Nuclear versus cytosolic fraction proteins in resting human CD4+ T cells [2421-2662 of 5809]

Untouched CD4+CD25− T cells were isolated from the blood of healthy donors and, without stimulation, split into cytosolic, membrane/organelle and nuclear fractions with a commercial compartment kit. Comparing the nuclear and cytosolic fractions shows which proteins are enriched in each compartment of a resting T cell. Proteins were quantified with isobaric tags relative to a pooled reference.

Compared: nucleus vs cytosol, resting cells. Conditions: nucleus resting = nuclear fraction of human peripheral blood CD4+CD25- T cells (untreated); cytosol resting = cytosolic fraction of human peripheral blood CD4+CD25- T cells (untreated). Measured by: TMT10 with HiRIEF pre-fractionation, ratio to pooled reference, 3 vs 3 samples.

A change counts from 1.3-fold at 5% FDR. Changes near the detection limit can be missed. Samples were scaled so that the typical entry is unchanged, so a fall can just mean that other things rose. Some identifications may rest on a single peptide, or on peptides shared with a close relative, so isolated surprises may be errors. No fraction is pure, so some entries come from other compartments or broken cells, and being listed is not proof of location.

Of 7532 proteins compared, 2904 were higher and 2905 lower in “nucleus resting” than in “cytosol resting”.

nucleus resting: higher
YTH domain containing 1 (YTHDC1) | 3.2x, 2/2 agree
Cyclic AMP-dependent transcription factor ATF-1 (ATF1) | 3.2x, 3/3 agree
Nucleoporin SEH1 (SEH1L) | 3.2x, 3/3 agree
Branched-chain alpha-ketoacid dehydrogenase kinase (BCKDK) | 3.2x, 3/3 agree
Large ribosomal subunit protein mL64 (GADD45GIP1) | 3.2x, 3/3 agree
Calcium uptake protein 2, mitochondrial (MICU2) | 3.2x, 3/3 agree
Splicing factor ESS-2 homolog (ESS2) | 3.2x, 3/3 agree
Enhancer of mRNA-decapping protein 4 (EDC4) | 3.2x, 3/3 agree
Retinoblastoma-binding protein 5 (RBBP5) | 3.2x, 3/3 agree
Keratin, type I cytoskeletal 19 (KRT19) | 3.2x, 2/2 agree
Protein SCAI (SCAI) | 3.2x, 3/3 agree
Zinc finger protein 551 (ZNF551) | 3.2x, 3/3 agree
Zinc finger protein 831 (ZNF831) | 3.2x, 3/3 agree
Mediator of RNA polymerase II transcription subunit 23 (MED23) | 3.2x, 3/3 agree
DnaJ homolog subfamily B member 9 (DNAJB9) | 3.2x, 3/3 agree
Chitinase domain-containing protein 1 (CHID1) | 3.2x, 3/3 agree
Replication factor C subunit 1 (RFC1) | 3.2x, 3/3 agree
Keratin, type II cytoskeletal 8 (KRT8) | 3.2x, 2/2 agree
Endonuclease G, mitochondrial (ENDOG) | 3.2x, 3/3 agree
Heterogeneous nuclear ribonucleoprotein H2 (HNRNPH2) | 3.2x, 3/3 agree
Thymocyte nuclear protein 1 (THYN1) | 3.2x, 3/3 agree
BRD4-interacting chromatin-remodeling complex-associated protein-like (BICRAL) | 3.2x, 3/3 agree
Probable thioesterase PNKD (PNKD) | 3.2x, 3/3 agree
ADP/ATP translocase 3 (SLC25A6) | 3.2x, 3/3 agree
INO80 complex subunit C (INO80C) | 3.2x, 3/3 agree
High mobility group nucleosome-binding domain-containing protein 5 (HMGN5) | 3.2x, 3/3 agree
Zinc finger and BTB domain-containing protein 48 (ZBTB48) | 3.1x, 3/3 agree
Peroxisomal membrane protein PEX14 (PEX14) | 3.1x, 3/3 agree
Receptor expression-enhancing protein 4 (REEP4) | 3.1x, 3/3 agree
Formin-binding protein 4 (FNBP4) | 3.1x, 3/3 agree
Zinc finger protein 615 (ZNF615) | 3.1x, 2/2 agree
periplakin (PPL) | 3.1x, 2/2 agree
Adrenocortical dysplasia protein homolog (ACD) | 3.1x, 3/3 agree
F-box only protein 38 (FBXO38) | 3.1x, 3/3 agree
Homeobox protein Hox-B4 (HOXB4) | 3.1x, 2/2 agree
Zinc finger protein 565 (ZNF565) | 3.1x, 2/2 agree
NF-kappa-B-activating protein (NKAP) | 3.1x, 3/3 agree
Protein SCO2 homolog, mitochondrial (SCO2) | 3.1x, 3/3 agree
Sin3A associated protein 130 (SAP130) | 3.1x, 2/2 agree
Mitochondrial Rho GTPase 1 (RHOT1) | 3.1x, 2/2 agree
Non-selective voltage-gated ion channel VDAC2 (VDAC2) | 3.1x, 3/3 agree
additional sex combs like 2, transcriptional regulator (ASXL2) | 3.1x, 3/3 agree
Tumor-associated calcium signal transducer 2 (TACSTD2) | 3.1x, 2/2 agree
nuclear receptor subfamily 2 group C member 1 (NR2C1) | 3.1x, 3/3 agree
polymerase (RNA) II subunit H (POLR2H) | 3.1x, 3/3 agree
Zinc finger protein 318 (ZNF318) | 3.1x, 3/3 agree
Mitochondrial fission factor (MFF) | 3.1x, 3/3 agree
Cyclin-dependent kinase 13 (CDK13) | 3.1x, 3/3 agree
U11/U12 small nuclear ribonucleoprotein 48 kDa protein (SNRNP48) | 3.1x, 3/3 agree
Protein SREK1IP1 (SREK1IP1) | 3.1x, 3/3 agree
Ribosome biogenesis protein SLX9 homolog (SLX9) | 3.1x, 3/3 agree
Survival of motor neuron-related-splicing factor 30 (SMNDC1) | 3.1x, 3/3 agree
Optic atrophy 3 protein (OPA3) | 3.1x, 3/3 agree
Glutaminase liver isoform, mitochondrial (GLS2) | 3.1x, 3/3 agree
Suppressor of tumorigenicity 7 protein (ST7) | 3.1x, 2/2 agree
Large ribosomal subunit protein uL16m (MRPL16) | 3.1x, 3/3 agree
CLK4-associating serine/arginine rich protein (CLASRP) | 3.1x, 3/3 agree
Transcription termination factor 4, mitochondrial (MTERF4) | 3.1x, 3/3 agree
Calcium uptake protein 1, mitochondrial (MICU1) | 3.1x, 3/3 agree
Nucleolar protein 9 (NOP9) | 3.1x, 3/3 agree
Guanine nucleotide-binding protein-like 3 (GNL3) | 3.1x, 3/3 agree
Leucine-rich repeat and calponin homology domain-containing protein 4 (LRCH4) | 3.1x, 3/3 agree
WD repeat-containing protein 5 (WDR5) | 3.1x, 3/3 agree
HLA class I histocompatibility antigen, C alpha chain (HLA-C) | 3.1x, 3/3 agree
Zinc finger protein 219 (ZNF219) | 3.1x, 3/3 agree
Alpha-ketoglutarate dehydrogenase component 4 (KGD4) | 3.1x, 3/3 agree
Nuclear receptor corepressor 1 (NCOR1) | 3.1x, 3/3 agree
U4/U6.U5 small nuclear ribonucleoprotein 27 kDa protein (SNRNP27) | 3x, 3/3 agree
Mitochondrial nicotinamide adenine dinucleotide transporter SLC25A52 (SLC25A52) | 3x, 3/3 agree
Histone-binding protein RBBP7 (RBBP7) | 3x, 3/3 agree
Small ribosomal subunit protein mS25 (MRPS25) | 3x, 3/3 agree
AT-rich interactive domain-containing protein 1B (ARID1B) | 3x, 3/3 agree
eukaryotic translation initiation factor 4A3 (EIF4A3) | 3x, 3/3 agree
Polycomb protein EED (EED) | 3x, 3/3 agree
Phosphatidylserine synthase 1 (PTDSS1) | 3x, 3/3 agree
Protein FAM76A (FAM76A) | 3x, 3/3 agree
Lysine-specific histone demethylase 1A (KDM1A) | 3x, 3/3 agree
RNA-binding protein 3 (RBM3) | 3x, 3/3 agree
Josephin domain containing 1 (JOSD1) | 3x, 3/3 agree
Protein ENL (MLLT1) | 3x, 3/3 agree
Protein CMSS1 (CMSS1) | 3x, 3/3 agree
Protein unc-93 homolog B1 (UNC93B1) | 3x, 3/3 agree
Small integral membrane protein 12 (SMIM12) | 3x, 3/3 agree
cytochrome c oxidase subunit 7B (COX7B) | 3x, 3/3 agree
Heterogeneous nuclear ribonucleoprotein H (HNRNPH1) | 3x, 3/3 agree
Ribosomal oxygenase 1 (RIOX1) | 3x, 3/3 agree
Telomeric repeat-binding factor 2-interacting protein 1 (TERF2IP) | 3x, 3/3 agree
Acyl carrier protein, mitochondrial (NDUFAB1) | 3x, 3/3 agree
Ubiquinone biosynthesis O-methyltransferase, mitochondrial (COQ3) | 3x, 3/3 agree
cell division cycle 27 (CDC27) | 3x, 3/3 agree
DEAD-box helicase 41 (DDX41) | 3x, 3/3 agree
General transcription factor II-I (GTF2I) | 3x, 3/3 agree
Leukocyte receptor cluster member 8 (LENG8) | 3x, 3/3 agree
DNA-binding protein RFXANK (RFXANK) | 3x, 3/3 agree
peptidylprolyl isomerase E (PPIE) | 3x, 3/3 agree
Ribosome production factor 1 (RPF1) | 3x, 3/3 agree
SWI/SNF related, matrix associated, actin dependent regulator of chromatin, subfamily e, member 1 (SMARCE1) | 3x, 3/3 agree
ARP6 actin-related protein 6 homolog (ACTR6) | 3x, 3/3 agree
Oligosaccharyltransferase complex subunit OSTC (OSTC) | 3x, 3/3 agree
FK506 binding protein 11 (FKBP11) | 3x, 3/3 agree
Pyrroline-5-carboxylate reductase 2 (PYCR2) | 2.9x, 3/3 agree
PC-esterase domain-containing protein 1B (PCED1B) | 2.9x, 3/3 agree
Sarcoplasmic/endoplasmic reticulum calcium ATPase regulator ARLN (ARLN) | 2.9x, 3/3 agree
Large ribosomal subunit protein mL46 (MRPL46) | 2.9x, 3/3 agree
Zinc finger protein 276 (ZNF276) | 2.9x, 3/3 agree
Metaxin-2 (MTX2) | 2.9x, 3/3 agree
Saccharopine dehydrogenase-like oxidoreductase (SCCPDH) | 2.9x, 3/3 agree
Transcription elongation factor SPT4 (SUPT4H1) | 2.9x, 3/3 agree
Polyamine-modulated factor 1 (PMF1) | 2.9x, 3/3 agree
Large ribosomal subunit protein uL10m (MRPL10) | 2.9x, 3/3 agree
t-SNARE domain containing 1 (TSNARE1) | 2.9x, 2/2 agree
general transcription factor IIH subunit 3 (GTF2H3) | 2.9x, 3/3 agree
Surfeit locus protein 4 (SURF4) | 2.9x, 3/3 agree
1-acyl-sn-glycerol-3-phosphate acyltransferase epsilon (AGPAT5) | 2.9x, 3/3 agree
LETM1 domain containing 1 (LETMD1) | 2.9x, 3/3 agree
U2 small nuclear ribonucleoprotein B'' (SNRPB2) | 2.9x, 3/3 agree
adaptor related protein complex 1 sigma 2 subunit (AP1S2) | 2.9x, 2/2 agree
TRAF3 interacting protein 3 (TRAF3IP3) | 2.9x, 3/3 agree
Mediator of RNA polymerase II transcription subunit 8 (MED8) | 2.9x, 3/3 agree
Acyl-coenzyme A thioesterase 9, mitochondrial (ACOT9) | 2.9x, 3/3 agree
Zinc finger CCHC domain-containing protein 17 (ZCCHC17) | 2.9x, 3/3 agree

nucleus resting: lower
Protein MEMO1 (MEMO1) | 3.5x, 3/3 agree
methylthioadenosine phosphorylase (MTAP) | 3.5x, 3/3 agree
T-complex protein 1 subunit gamma (CCT3) | 3.5x, 3/3 agree
Ezrin (EZR) | 3.5x, 3/3 agree
Migration and invasion enhancer 1 (MIEN1) | 3.5x, 3/3 agree
Phosphorylase b kinase regulatory subunit alpha, liver isoform (PHKA2) | 3.5x, 3/3 agree
NEDD4-binding protein 1 (N4BP1) | 3.5x, 3/3 agree
Nuclear protein localization protein 4 homolog (NPLOC4) | 3.5x, 3/3 agree
Lactoylglutathione lyase (GLO1) | 3.5x, 3/3 agree
2'-5'-oligoadenylate synthase 2 (OAS2) | 3.5x, 3/3 agree
Protein phosphatase 1A (PPM1A) | 3.5x, 3/3 agree
N-acetylneuraminate-9-phosphate synthase (NANS) | 3.5x, 3/3 agree
Trafficking protein particle complex subunit 10 (TRAPPC10) | 3.5x, 3/3 agree
TRAF family member-associated NF-kappa-B activator (TANK) | 3.5x, 3/3 agree
Rabankyrin-5 (ANKFY1) | 3.5x, 3/3 agree
Cell division control protein 42 homolog (CDC42) | 3.5x, 3/3 agree
Cytoplasmic dynein 1 light intermediate chain 1 (DYNC1LI1) | 3.5x, 3/3 agree
RNA polymerase II-associated protein 1 (RPAP1) | 3.5x, 3/3 agree
SUMO-activating enzyme subunit 1 (SAE1) | 3.5x, 3/3 agree
Astrocytic phosphoprotein PEA-15 (PEA15) | 3.5x, 3/3 agree
ARF GTPase-activating protein GIT2 (GIT2) | 3.5x, 3/3 agree
PEST proteolytic signal-containing nuclear protein (PCNP) | 3.5x, 3/3 agree
BTB domain containing 9 (BTBD9) | 3.5x, 2/2 agree
Ras GTPase-activating protein 1 (RASA1) | 3.5x, 3/3 agree
Coatomer subunit zeta-1 (COPZ1) | 3.5x, 3/3 agree
kelch repeat and BTB domain containing 2 (KBTBD2) | 3.5x, 3/3 agree
Chronophin (PDXP) | 3.5x, 3/3 agree
Vacuolar protein sorting-associated protein 4B (VPS4B) | 3.5x, 3/3 agree
Ubiquitin-associated and SH3 domain-containing protein B (UBASH3B) | 3.5x, 3/3 agree
Protein arginine N-methyltransferase 3 (PRMT3) | 3.5x, 3/3 agree
Cytosol aminopeptidase (LAP3) | 3.5x, 3/3 agree
Serine/threonine-protein kinase 38-like (STK38L) | 3.5x, 3/3 agree
maestro heat like repeat family member 1 (MROH1) | 3.4x, 3/3 agree
m7GpppX diphosphatase (DCPS) | 3.4x, 3/3 agree
Acylamino-acid-releasing enzyme (APEH) | 3.4x, 3/3 agree
Malignant T-cell-amplified sequence 1 (MCTS1) | 3.4x, 3/3 agree
Rho GTPase-activating protein 45 (ARHGAP45) | 3.4x, 3/3 agree
WASH complex subunit 4 (WASHC4) | 3.4x, 3/3 agree
Protein phosphatase 3 catalytic subunit alpha (PPP3CA) | 3.4x, 3/3 agree
26S proteasome non-ATPase regulatory subunit 8 (PSMD8) | 3.4x, 3/3 agree
Interferon-related developmental regulator 1 (IFRD1) | 3.4x, 3/3 agree
Acyl-protein thioesterase 2 (LYPLA2) | 3.4x, 3/3 agree
Probable bifunctional dTTP/UTP pyrophosphatase/methyltransferase protein (ASMTL) | 3.4x, 3/3 agree
ENSP00000485442.1 | 3.4x, 3/3 agree
ubiquitin protein ligase E3A (UBE3A) | 3.4x, 3/3 agree
Scaffold protein ILK (ILK) | 3.4x, 3/3 agree
Deoxyribonuclease TATDN3 (TATDN3) | 3.4x, 3/3 agree
TNFAIP3-interacting protein 1 (TNIP1) | 3.4x, 3/3 agree
COMM domain containing 10 (COMMD10) | 3.4x, 3/3 agree
Biogenesis of lysosome-related organelles complex 1 subunit 3 (BLOC1S3) | 3.4x, 3/3 agree
Queuine tRNA-ribosyltransferase catalytic subunit 1 (QTRT1) | 3.4x, 3/3 agree
UDP-N-acetylhexosamine pyrophosphorylase-like protein 1 (UAP1L1) | 3.4x, 2/2 agree
PITH domain-containing protein 1 (PITHD1) | 3.4x, 3/3 agree
Ras-related C3 botulinum toxin substrate 2 (RAC2) | 3.4x, 3/3 agree
E3 ubiquitin-protein ligase HUWE1 (HUWE1) | 3.4x, 3/3 agree
Protein phosphatase 1 regulatory subunit 21 (PPP1R21) | 3.4x, 3/3 agree
Eukaryotic translation initiation factor 4B (EIF4B) | 3.4x, 3/3 agree
Phosphofurin acidic cluster sorting protein 1 (PACS1) | 3.4x, 3/3 agree
Pre-rRNA-processing protein TSR2 homolog (TSR2) | 3.4x, 3/3 agree
Peptidyl-prolyl cis-trans isomerase NIMA-interacting 4 (PIN4) | 3.4x, 3/3 agree
TGF-beta-activated kinase 1 and MAP3K7-binding protein 1 (TAB1) | 3.4x, 3/3 agree
Interleukin-1 receptor-associated kinase 1 (IRAK1) | 3.4x, 3/3 agree
adaptor related protein complex 3 mu 2 subunit (AP3M2) | 3.4x, 3/3 agree
Ras GTPase-activating protein 2 (RASA2) | 3.4x, 3/3 agree
MOB kinase activator 2 (MOB2) | 3.4x, 3/3 agree
Adenosylhomocysteinase (AHCY) | 3.4x, 3/3 agree
Dynactin subunit 1 (DCTN1) | 3.4x, 3/3 agree
Beta-hexosaminidase subunit beta (HEXB) | 3.4x, 3/3 agree
CTP synthase 2 (CTPS2) | 3.4x, 3/3 agree
Cytoplasmic tRNA 2-thiolation protein 1 (CTU1) | 3.4x, 3/3 agree
Brefeldin A-inhibited guanine nucleotide-exchange protein 2 (ARFGEF2) | 3.4x, 3/3 agree
proteasome 26S subunit, ATPase 3 (PSMC3) | 3.4x, 3/3 agree
glutathione S-transferase mu 4 (GSTM4) | 3.4x, 3/3 agree
Protein unc-119 homolog B (UNC119B) | 3.4x, 3/3 agree
T-complex protein 1 subunit alpha (TCP1) | 3.4x, 3/3 agree
ADP-ribosylation factor-like protein 6 (ARL6) | 3.4x, 3/3 agree
Heat shock factor protein 1 (HSF1) | 3.4x, 3/3 agree
Eukaryotic translation elongation factor 1 epsilon-1 (EEF1E1) | 3.4x, 3/3 agree
Tyrosine-protein kinase ZAP-70 (ZAP70) | 3.4x, 3/3 agree
Eukaryotic translation initiation factor 2A (EIF2A) | 3.4x, 3/3 agree
Inositol-3-phosphate synthase 1 (ISYNA1) | 3.4x, 3/3 agree
Ribonuclease H2 subunit C (RNASEH2C) | 3.4x, 3/3 agree
Thiosulfate:glutathione sulfurtransferase (TSTD1) | 3.4x, 3/3 agree
Hepatocyte growth factor-regulated tyrosine kinase substrate (HGS) | 3.4x, 3/3 agree
NAD(P)H-hydrate epimerase (NAXE) | 3.4x, 3/3 agree
Autophagy-related protein 2 homolog A (ATG2A) | 3.4x, 3/3 agree
WD repeat-containing protein 91 (WDR91) | 3.4x, 3/3 agree
Vacuolar protein sorting-associated protein 37A (VPS37A) | 3.4x, 3/3 agree
Galactokinase (GALK1) | 3.4x, 3/3 agree
SERPINE1 mRNA-binding protein 1 (SERBP1) | 3.4x, 3/3 agree
GTP-binding protein Rheb (RHEB) | 3.4x, 3/3 agree
Ubiquitin carboxyl-terminal hydrolase 25 (USP25) | 3.4x, 3/3 agree
UPF0489 protein C5orf22 (C5orf22) | 3.4x, 3/3 agree
F-box/LRR-repeat protein 18 (FBXL18) | 3.4x, 3/3 agree
Alpha-ketoglutarate-dependent dioxygenase alkB homolog 4 (ALKBH4) | 3.4x, 3/3 agree
ADP-ribosylation factor 6 (ARF6) | 3.4x, 3/3 agree
Calcium/calmodulin-dependent protein kinase type II subunit gamma (CAMK2G) | 3.4x, 3/3 agree
Eukaryotic translation initiation factor 4H (EIF4H) | 3.4x, 3/3 agree
Vacuolar protein sorting-associated protein 16 homolog (VPS16) | 3.4x, 3/3 agree
Small ribosomal subunit protein eS6 (RPS6) | 3.4x, 3/3 agree
TBC1 domain family member 9B (TBC1D9B) | 3.4x, 3/3 agree
methylenetetrahydrofolate dehydrogenase, cyclohydrolase and formyltetrahydrofolate synthetase 1 (MTHFD1) | 3.4x, 3/3 agree
ataxin 2 (ATXN2) | 3.4x, 3/3 agree
Trafficking protein particle complex subunit 11 (TRAPPC11) | 3.4x, 3/3 agree
Dysbindin (DTNBP1) | 3.4x, 3/3 agree
retinitis pigmentosa GTPase regulator (RPGR) | 3.4x, 3/3 agree
Calponin-3 (CNN3) | 3.4x, 3/3 agree
trafficking protein particle complex 8 (TRAPPC8) | 3.4x, 3/3 agree
Golgi to ER traffic protein 4 homolog (GET4) | 3.4x, 3/3 agree
DnaJ homolog subfamily C member 2 (DNAJC2) | 3.4x, 3/3 agree
Spatacsin (SPG11) | 3.4x, 3/3 agree
Ras suppressor protein 1 (RSU1) | 3.4x, 3/3 agree
Sorting nexin-30 (SNX30) | 3.4x, 3/3 agree
Annexin A2 (ANXA2) | 3.4x, 3/3 agree
Pleckstrin homology domain-containing family F member 2 (PLEKHF2) | 3.4x, 3/3 agree
Polyadenylate-binding protein-interacting protein 2 (PAIP2) | 3.4x, 3/3 agree
Elongation factor 1-gamma (EEF1G) | 3.3x, 3/3 agree
phosphatidylinositol binding clathrin assembly protein (PICALM) | 3.3x, 3/3 agree
COMM domain-containing protein 7 (COMMD7) | 3.3x, 3/3 agree
Sorting nexin-2 (SNX2) | 3.3x, 3/3 agree
E3 ubiquitin-protein ligase TRIM65 (TRIM65) | 3.3x, 3/3 agree